Aconitate hydratase A (acn) in Mycobacterium tuberculosis

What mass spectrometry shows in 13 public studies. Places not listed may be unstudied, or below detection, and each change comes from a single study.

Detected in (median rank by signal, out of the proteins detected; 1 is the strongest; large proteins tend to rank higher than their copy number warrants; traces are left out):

  cultured cells | no. 60 of 2000 (11 studies, middle half 44 to 90)

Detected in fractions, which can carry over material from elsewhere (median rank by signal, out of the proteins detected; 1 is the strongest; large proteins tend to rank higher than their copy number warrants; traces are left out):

  cultured cells, culture medium | no. 72 of 760 (2 studies, 70 to 75)
  cultured cells, inner membrane domain | no. 160 of 570 (1 study)

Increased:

  acid stress pH 4.5 vs pH 6.5 — culture filtrate of Mycobacterium tuberculosis clinical isolate S169 cultures — 4.2-fold (n=3)